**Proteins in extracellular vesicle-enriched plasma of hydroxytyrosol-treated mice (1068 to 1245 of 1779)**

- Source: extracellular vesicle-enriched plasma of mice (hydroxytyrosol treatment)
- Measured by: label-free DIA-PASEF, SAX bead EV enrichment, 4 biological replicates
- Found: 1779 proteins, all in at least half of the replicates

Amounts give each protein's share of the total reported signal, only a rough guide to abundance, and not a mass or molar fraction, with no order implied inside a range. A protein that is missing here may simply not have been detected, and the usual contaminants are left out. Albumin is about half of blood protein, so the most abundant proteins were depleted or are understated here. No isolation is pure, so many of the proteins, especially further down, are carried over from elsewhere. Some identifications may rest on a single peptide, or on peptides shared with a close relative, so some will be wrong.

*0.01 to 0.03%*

| gene name | accession | protein | known location |
| --- | --- | --- | --- |
| A1bg | Q19LI2 | Alpha-1B-glycoprotein | secreted |
| Acaa2 | Q8BWT1 | 3-ketoacyl-CoA thiolase, mitochondrial | mitochondrion |
| Acads | Q07417 | Short-chain specific acyl-CoA dehydrogenase, mitochondrial | mitochondrion |
| Acot7 | Q91V12 | Cytosolic acyl coenzyme A thioester hydrolase | cytoplasm and cytosol |
| Adh1 | P00329 | Alcohol dehydrogenase 1 | cytoplasm |
| Ahcy | P50247 | Adenosylhomocysteinase | cytoplasm and melanosome |
| Akap12 | Q9WTQ5 | A-kinase anchor protein 12 | cytoplasm and cytoskeleton |
| Akr1c6 | P70694 | Estradiol 17 beta-dehydrogenase 5 |  |
| Ank1 | Q02357 | Ankyrin-1 | cytoplasm and cytoskeleton |
| Antxr2 | Q6DFX2 | Anthrax toxin receptor 2 | membrane |
| Ap1b1 | O35643 | AP-1 complex subunit beta-1 | cytoplasmic vesicle and clathrin-coated vesicle membrane |
| Ap1m1 | P35585 | AP-1 complex subunit mu-1 | Golgi and cytoplasmic vesicle |
| Arhgap1 | Q5FWK3 | Rho GTPase-activating protein 1 | cytoplasm |
| Arpc1b | Q9WV32 | Actin-related protein 2/3 complex subunit 1B | cytoplasm and cytoskeleton |
| Arpc3 | Q9JM76 | Actin-related protein 2/3 complex subunit 3 | cytoplasm and cytoskeleton |
| Arpc4 | P59999 | Actin-related protein 2/3 complex subunit 4 | cytoplasm and cytoskeleton |
| Asah1 | Q9WV54 | Acid ceramidase | lysosome and secreted |
| Atp5mk | Q78IK2 | ATP synthase F(0) complex subunit k, mitochondrial | mitochondrion |
| Axl | Q00993 | Tyrosine-protein kinase receptor UFO | cell membrane |
| B4galnt1 | Q09200 | Beta-1,4 N-acetylgalactosaminyltransferase 1 | Golgi |
| Blvrb | Q923D2 | Flavin reductase (NADPH) | cytoplasm |
| Bpifa1 | P97361 | BPI fold-containing family A member 1 | secreted |
| Bsdc1 | Q80Y55 | BSD domain-containing protein 1 |  |
| C1rl | Q3UZ09 | Complement C1r subcomponent-like protein | secreted |
| Ca1 | P13634 | Carbonic anhydrase 1 | cytoplasm |
| Capns2 | Q9D7J7 | Calpain small subunit 2 | cytoplasm and cell membrane |
| Cbx1 | P83917 | Chromobox protein homolog 1 | nucleus |
| Cct4 | P80315 | T-complex protein 1 subunit delta | cytoplasm and melanosome |
| Cd81 | P35762 | CD81 antigen | cell membrane and basolateral cell membrane |
| Ciao1 | Q99KN2 | Probable cytosolic iron-sulfur protein assembly protein CIAO1 | cytoplasm |
| Cisd1 | Q91WS0 | CDGSH iron-sulfur domain-containing protein 1 | mitochondrion |
| Clint1 | Q99KN9 | Clathrin interactor 1 | cytoplasm and perinuclear region |
| Cnmd | Q9Z1F6 | Leukocyte cell-derived chemotaxin 1 | secreted and extracellular space |
| Col3a1 | P08121 | Collagen alpha-1(III) chain | secreted and extracellular space |
| Col6a2 | Q02788 | Collagen alpha-2(VI) chain | secreted and extracellular space |
| Copa | Q8CIE6 | Coatomer subunit alpha | cytoplasm and Golgi |
| Copg2 | Q9QXK3 | Coatomer subunit gamma-2 | cytoplasm and cytosol |
| Cpox | P36552 | Oxygen-dependent coproporphyrinogen-III oxidase, mitochondrial | mitochondrion |
| Csf1r | P09581 | Macrophage colony-stimulating factor 1 receptor | cell membrane |
| Csnk2a1 | Q60737 | Casein kinase II subunit alpha | nucleus |
| Csnk2b | P67871 | Casein kinase II subunit beta | nucleus |
| Cx3cl1 | O35188 | Fractalkine | cell membrane and secreted |
| Cyb5a | P56395 | Cytochrome b5 | endoplasmic reticulum and microsome membrane |
| Dars1 | Q922B2 | Aspartate--tRNA ligase, cytoplasmic | cytoplasm |
| Ddost | O54734 | Dolichyl-diphosphooligosaccharide--protein glycosyltransferase 48 kDa subunit | endoplasmic reticulum |
| Dlat | Q8BMF4 | Dihydrolipoyllysine-residue acetyltransferase component of pyruvate dehydrogenase complex, mitochondrial | mitochondrion |
| Dnaja2 | Q9QYJ0 | DnaJ homolog subfamily A member 2 | membrane |
| Dnajb1 | Q9QYJ3 | DnaJ homolog subfamily B member 1 | cytoplasm and nucleus |
| Dnm2 | P39054 | Dynamin-2 | cytoplasm and cytoskeleton |
| Dok2 | O70469 | Docking protein 2 |  |
| Dpp4 | P28843 | Dipeptidyl peptidase 4 | secreted and cell membrane |
| Dpysl2 | O08553 | Dihydropyrimidinase-related protein 2 | cytoplasm and cytosol |
| Drg2 | Q9QXB9 | Developmentally-regulated GTP-binding protein 2 | nucleus and cytoplasm |
| Ehd2 | Q8BH64 | EH domain-containing protein 2 | cell membrane and membrane |
| Eif1ax | Q8BMJ3 | Eukaryotic translation initiation factor 1A, X-chromosomal | cytoplasm |
| Eif4a3 | Q91VC3 | Eukaryotic initiation factor 4A-III | nucleus and cytoplasm |
| Entpd5 | Q9WUZ9 | Ectonucleoside triphosphate diphosphohydrolase 5 | endoplasmic reticulum and secreted |
| Epb41 | P48193 | Protein 4.1 | nucleus and cytoplasm |
| Epb42 | P49222 | Protein 4.2 | cell membrane and cytoplasm |
| Esd | Q9R0P3 | S-formylglutathione hydrolase | cytoplasm and cytoplasmic vesicle |
| Fhod1 | Q6P9Q4 | FH1/FH2 domain-containing protein 1 | cytoplasm and cytosol |
| Flii | Q9JJ28 | Protein flightless-1 homolog | nucleus and cytoplasm |
| Fyb1 | O35601 | FYN-binding protein 1 | cytoplasm and nucleus |
| G6pdx | Q00612 | Glucose-6-phosphate 1-dehydrogenase X | cytoplasm and cytosol |
| Galnt2 | Q6PB93 | Polypeptide N-acetylgalactosaminyltransferase 2 | Golgi and secreted |
| Glrx3 | Q9CQM9 | Glutaredoxin-3 | cytoplasm and cytosol |
| Gnaz | O70443 | Guanine nucleotide-binding protein G(z) subunit alpha | membrane |
| Gp6 | P0C191 | Platelet glycoprotein VI | cell membrane |
| Gpd2 | Q64521 | Glycerol-3-phosphate dehydrogenase, mitochondrial | mitochondrion |
| Gpx1 | P11352 | Glutathione peroxidase 1 | cytoplasm and mitochondrion |
| Gsr | P47791 | Glutathione reductase, mitochondrial | mitochondrion and cytoplasm |
| H1-4 | P43274 | Histone H1.4 | nucleus and chromosome |
| Hdac2 | P70288 | Histone deacetylase 2 | nucleus and cytoplasm |
| Hexb | P20060 | Beta-hexosaminidase subunit beta | lysosome and cytoplasmic vesicle |
| Hint1 | P70349 | Adenosine 5'-monophosphoramidase HINT1 | cytoplasm and nucleus |
| Hk1 | P17710 | Hexokinase-1 | mitochondrion and cytoplasm |
| Hspa4l | P48722 | Heat shock 70 kDa protein 4L | cytoplasm and nucleus |
| Htatsf1 | Q8BGC0 | 17S U2 SnRNP complex component HTATSF1 | nucleus and chromosome |
| Ide | Q9JHR7 | Insulin-degrading enzyme | cytoplasm and cytosol |
| Ifi27l2b | Q8VC49 | Interferon alpha-inducible protein 27-like protein 2B | mitochondrion |
| Igfbp3 | P47878 | Insulin-like growth factor-binding protein 3 | secreted |
| Igkv2-112 | P01627 | Immunoglobulin kappa variable 2-112 |  |
| Ilf2 | Q9CXY6 | Interleukin enhancer-binding factor 2 | nucleus and nucleolus |
| Ipo5 | Q8BKC5 | Importin-5 | cytoplasm and nucleus |
| Itga5 | P11688 | Integrin alpha-5 | cell membrane and cell junction |
| Itgam | P05555 | Integrin alpha-M | cell membrane and membrane raft |
| Itgb2 | P11835 | Integrin beta-2 | cell membrane and membrane raft |
| Ldhb | P16125 | L-lactate dehydrogenase B chain | cytoplasm and mitochondrion |
| Lgals1 | P16045 | Galectin-1 | secreted and extracellular space |
| Lrrn1 | Q61809 | Leucine-rich repeat neuronal protein 1 | membrane |
| Lrrn4 | P59383 | Leucine-rich repeat neuronal protein 4 | membrane |
| Lsr | Q99KG5 | Lipolysis-stimulated lipoprotein receptor | cell membrane and cell junction |
| Ltbp1 | Q8CG19 | Latent-transforming growth factor beta-binding protein 1 | secreted and extracellular space |
| Macroh2a1 | Q9QZQ8 | Core histone macro-H2A.1 | nucleus and chromosome |
| Mapk1 | P63085 | Mitogen-activated protein kinase 1 | cytoplasm and cytoskeleton |
| Mdh1 | P14152 | Malate dehydrogenase, cytoplasmic | cytoplasm and cytosol |
| Megf6 | Q80V70 | Multiple epidermal growth factor-like domains protein 6 | secreted |
| Mgat2 | Q921V5 | Alpha-1,6-mannosyl-glycoprotein 2-beta-N-acetylglucosaminyltransferase | Golgi |
| Mpp1 | P70290 | 55 kDa erythrocyte membrane protein | cell membrane and cell projection |
| Msh4 | Q99MT2 | MutS protein homolog 4 | chromosome |
| Ndufs1 | Q91VD9 | NADH-ubiquinone oxidoreductase 75 kDa subunit, mitochondrial | mitochondrion |
| Notch2 | O35516 | Neurogenic locus notch homolog protein 2 | cell membrane and nucleus |
| Nsf | P46460 | Vesicle-fusing ATPase | cytoplasm |
| Nxn | P97346 | Nucleoredoxin | cytoplasm and cytosol |
| Ogfr | Q99PG2 | Opioid growth factor receptor | cytoplasm and nucleus |
| Oxct1 | Q9D0K2 | Succinyl-CoA:3-ketoacid coenzyme A transferase 1, mitochondrial | mitochondrion |
| Pcna | P17918 | Proliferating cell nuclear antigen | nucleus |
| Pdcd6ip | Q9WU78 | Programmed cell death 6-interacting protein | cytoplasm and cytosol |
| Pde3a | Q9Z0X4 | cGMP-inhibited 3',5'-cyclic phosphodiesterase 3A | membrane and cytoplasm |
| Pde5a | Q8CG03 | cGMP-specific 3',5'-cyclic phosphodiesterase |  |
| Pdha1 | P35486 | Pyruvate dehydrogenase E1 component subunit alpha, somatic form, mitochondrial | mitochondrion |
| Pdlim7 | Q3TJD7 | PDZ and LIM domain protein 7 | cytoplasm and cytoskeleton |
| Pebp1 | P70296 | Phosphatidylethanolamine-binding protein 1 | cytoplasm |
| Pgam1 | Q9DBJ1 | Phosphoglycerate mutase 1 |  |
| Pgk1 | P09411 | Phosphoglycerate kinase 1 | cytoplasm and cytosol |
| Pklr | P53657 | Pyruvate kinase PKLR |  |
| Plekhf2 | Q91WB4 | Pleckstrin homology domain-containing family F member 2 | early endosome membrane and endoplasmic reticulum |
| Plod3 | Q9R0E1 | Multifunctional procollagen lysine hydroxylase and glycosyltransferase LH3 | rough endoplasmic reticulum and endoplasmic reticulum |
| Ppp1ca | P62137 | Serine/threonine-protein phosphatase PP1-alpha catalytic subunit | cytoplasm and nucleus |
| Ppp1r7 | Q3UM45 | Protein phosphatase 1 regulatory subunit 7 | nucleus |
| Ppp6r1 | Q7TSI3 | Serine/threonine-protein phosphatase 6 regulatory subunit 1 | cytoplasm |
| Ppp6r3 | Q922D4 | Serine/threonine-protein phosphatase 6 regulatory subunit 3 | cytoplasm and nucleus |
| Prdx4 | O08807 | Peroxiredoxin-4 | cytoplasm and endoplasmic reticulum |
| Psmd5 | Q8BJY1 | 26S proteasome non-ATPase regulatory subunit 5 |  |
| Ptgs1 | P22437 | Prostaglandin G/H synthase 1 | microsome membrane and endoplasmic reticulum |
| Ptprc | P06800 | Receptor-type tyrosine-protein phosphatase C | cell membrane and membrane raft |
| Purb | O35295 | Transcriptional regulator protein Pur-beta | nucleus |
| Pygl | Q9ET01 | Glycogen phosphorylase, liver form | cytoplasm and cytosol |
| Rab27a | Q9ERI2 | Ras-related protein Rab-27A | membrane and melanosome |
| Rab3d | P35276 | Ras-related protein Rab-3D | cell membrane |
| Rack1 | P68040 | Small ribosomal subunit protein RACK1 | cell membrane and cytoplasm |
| Rarres2 | Q9DD06 | Retinoic acid receptor responder protein 2 | secreted |
| Rida | P52760 | 2-iminobutanoate/2-iminopropanoate deaminase | cytoplasm and nucleus |
| Rnase4 | Q9JJH1 | Ribonuclease 4 | secreted |
| Rpl10a | P53026 | Large ribosomal subunit protein uL1 | cytoplasm |
| Rpl17 | Q9CPR4 | Large ribosomal subunit protein uL22 | cytoplasm |
| Rpl23 | P62830 | Large ribosomal subunit protein uL14 | cytoplasm |
| Rpl24 | Q8BP67 | Large ribosomal subunit protein eL24 | cytoplasm |
| Rps2 | P25444 | Small ribosomal subunit protein uS5 | cytoplasm and nucleus |
| Rps24 | P62849 | Small ribosomal subunit protein eS24 | cytoplasm and nucleus |
| Rras | P10833 | Ras-related protein R-Ras | cell membrane |
| Ruvbl1 | P60122 | RuvB-like 1 | nucleus and nucleoplasm |
| Ruvbl2 | Q9WTM5 | RuvB-like 2 | nucleus and nucleoplasm |
| Sall4 | Q8BX22 | Sal-like protein 4 | cytoplasm and nucleus |
| Sdcbp | O08992 | Syntenin-1 | cell junction and focal adhesion |
| Sdha | Q8K2B3 | Succinate dehydrogenase [ubiquinone] flavoprotein subunit, mitochondrial | mitochondrion |
| Selenof | Q9ERR7 | Selenoprotein F | endoplasmic reticulum |
| Serpinb2 | P12388 | Plasminogen activator inhibitor 2, macrophage | cytoplasm and secreted |
| Sez6l | Q6P1D5 | Seizure 6-like protein | cell membrane and endoplasmic reticulum |
| Slc16a1 | P53986 | Monocarboxylate transporter 1 | cell membrane and basolateral cell membrane |
| Slc25a4 | P48962 | ADP/ATP translocase 1 | mitochondrion and membrane |
| Slc3a2 | P10852 | Amino acid transporter heavy chain SLC3A2 | apical cell membrane and cell membrane |
| Smyd5 | Q3TYX3 | Protein-lysine N-trimethyltransferase SMYD5 | cytoplasm |
| Sod2 | P09671 | Superoxide dismutase [Mn], mitochondrial | mitochondrion |
| Spcs3 | Q6ZWQ7 | Signal peptidase complex subunit 3 | endoplasmic reticulum |
| Spta1 | P08032 | Spectrin alpha chain, erythrocytic 1 | cytoplasm and cytoskeleton |
| Sptb | P15508 | Spectrin beta chain, erythrocytic | cytoplasm and cytoskeleton |
| Src | P05480 | Proto-oncogene tyrosine-protein kinase Src | cell membrane and mitochondrion |
| Srsf6 | Q3TWW8 | Serine/arginine-rich splicing factor 6 | nucleus |
| Ssr4 | Q62186 | Translocon-associated protein subunit delta | endoplasmic reticulum |
| St8sia2 | O35696 | Alpha-2,8-sialyltransferase 8B | Golgi and secreted |
| Stip1 | Q60864 | Stress-induced-phosphoprotein 1 | cytoplasm and nucleus |
| Strap | Q9Z1Z2 | Serine-threonine kinase receptor-associated protein | cytoplasm and nucleus |
| Stx12 | Q9ER00 | Syntaxin-12 | endosome membrane and Golgi |
| Stx7 | O70439 | Syntaxin-7 | early endosome membrane |
| Stxbp2 | Q64324 | Syntaxin-binding protein 2 |  |
| Tgfbr3 | O88393 | Transforming growth factor beta receptor type 3 | cell membrane and secreted |
| Tmed9 | Q99KF1 | Transmembrane emp24 domain-containing protein 9 | endoplasmic reticulum and Golgi |
| Tmem132e | Q6IEE6 | Transmembrane protein 132E | membrane |
| Tmod3 | Q9JHJ0 | Tropomodulin-3 | cytoplasm and cytoskeleton |
| Uba2 | Q9Z1F9 | SUMO-activating enzyme subunit 2 | cytoplasm and nucleus |
| Ubac1 | Q8VDI7 | Ubiquitin-associated domain-containing protein 1 | cytoplasm |
| Uqcr10 | Q8R1I1 | Cytochrome b-c1 complex subunit 9 | mitochondrion |
| Usp47 | Q8BY87 | Ubiquitin carboxyl-terminal hydrolase 47 | cytoplasm |
| Vamp3 | P63024 | Vesicle-associated membrane protein 3 | early endosome membrane and recycling endosome membrane |
| Washc5 | Q8C2E7 | WASH complex subunit 5 | cytoplasm and cytosol |
| Wdr44 | Q6NVE8 | WD repeat-containing protein 44 | cytoplasm and cytosol |
| Ykt6 | Q9CQW1 | Synaptobrevin homolog YKT6 | cytoplasm and cytosol |